== Zbtb1, Zinc finger and BTB domain-containing protein 1 in Mus musculus [Q91VL9] ==

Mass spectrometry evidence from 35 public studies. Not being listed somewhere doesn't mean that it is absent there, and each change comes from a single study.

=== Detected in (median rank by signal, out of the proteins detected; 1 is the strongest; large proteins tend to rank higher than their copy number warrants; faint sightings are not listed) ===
• activated CD4+ T cells	#1300 of 4600 (2 studies, 1200 to 1400)
• cardiac outflow tract	#2200 of 6200 (1 study)
• marginal zone B cells	#2200 of 4900 (1 study)
• splenic marginal zone B cells	#2200 of 4900 (1 study)
• pancreas	#3300 of 7900 (1 study)
• naive CD4+ T cells	#2900 of 4500 (1 study)
• B cells	#3900 of 7500 (1 study)
• colon	#4300 of 8800 (1 study)
• bone marrow inflammatory monocytes	#3800 of 6700 (1 study)
• T cells	#3900 of 6800 (2 studies, 3000 to 4800)
• Th2 cells	#4100 of 7200 (1 study)
• cytotoxic T cells	#4000 of 6800 (2 studies, 3400 to 4700)
• CD4+ T cells	#4200 of 7200 (2 studies, 3900 to 4500)
• spleen	#4100 of 6100 (1 study)
• blood progenitor cells	#4800 of 8300 (1 study)
• microglia	#4400 of 6700 (2 studies, 4200 to 4500)
• IMG microglial cells	#5100 of 8300 (1 study)
• fibroblasts	#5100 of 7900 (1 study)
• lymph node T cells	#4800 of 7000 (1 study)
• bone marrow-derived macrophages	#5200 of 7800 (1 study)
• glomeruli	#6100 of 9700 (1 study)

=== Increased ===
• primary B cells from mouse lymph nodes | activated vs naive | 2x (n=3)
• B cells purified from lymph nodes of adult C57BL/6 mice | anti-IgM (40 h) vs naive | 1.6x (n=3)
• decellularized extracellular matrix of colon from mice | DSS colitis day 10 vs healthy | 2x (n=5)
• cultured mouse keratinocytes co-cultured with dermal fibroblasts | Foxn1 overexpression vs GFP control, both in normoxia | 1.7x
• cultured mouse keratinocytes co-cultured with dermal fibroblasts | Foxn1 overexpression vs GFP control, both in hypoxia | 1.8x
• right ventricle of mice | Pkp2 conditional knockout vs control | 1.5x (n=5)

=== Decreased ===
• primary B cells from mouse lymph nodes, activated in culture | rapamycin vs no rapamycin, both with anti-IgM + anti-CD40 + IL-4 | 1.8x (n=3)
• splenic CD23+ B cells from mice, purified and stimulated in vitro | TLR9 ligand added vs none, in wild-type B cells stimulated with anti-IgM and anti-CD40 | 1.4x (n=4)
• splenic CD23+ B cells from mice, purified and stimulated in vitro | TLR9 ligand added vs none, in Rock1 knockout B cells stimulated with anti-IgM and anti-CD40 | 1.5x (n=4)
• mouse embryonic fibroblasts and early iPSC colonies during reprogramming with Yamanaka factors | day 3 vs day 0 of reprogramming, CYLD-deficient | 1.9x (n=3)
• mouse embryonic fibroblasts with non-phosphorylatable eIF2α (S51A, A/A) | 200 nM halofuginone (5 h) vs untreated, in eIF2α A/A cells | 1.4x (n=2)
• mouse embryonic stem cells (E14TG2a) differentiated towards epiblast-like cells | 48 h of epiblast-like cell induction vs untreated | quantified only in 0 min (n=4)
• kidney of C57BL/6J mice | 4 weeks vs 1 week of age | 1.9x (n=10)
• cultured primary mouse mast cells | IL-4 and IL-33 vs untreated | 1.6x (n=4)
• cultured primary mouse mast cells | IgE, IL-4 and IL-33 vs untreated | 1.8x (n=4)

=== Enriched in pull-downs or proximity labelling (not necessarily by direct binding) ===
• anti-HA pull-downs from mouse B3 pre-B cells | HA-IKZF1 wild-type pull-down vs control cells pull-down | 50x (n=3)
• streptavidin pull-downs from mouse embryonic stem cells stably expressing BirA* fusion proteins | BirA*-LSD1 pull-down vs BirA*-NLS, before retinoic acid | 3.4x (n=4)
• streptavidin pull-downs from mouse embryonic stem cells stably expressing BirA* fusion proteins | BirA*-LSD1 pull-down vs BirA*-NLS, retinoic acid for 66 h | 10x (n=4)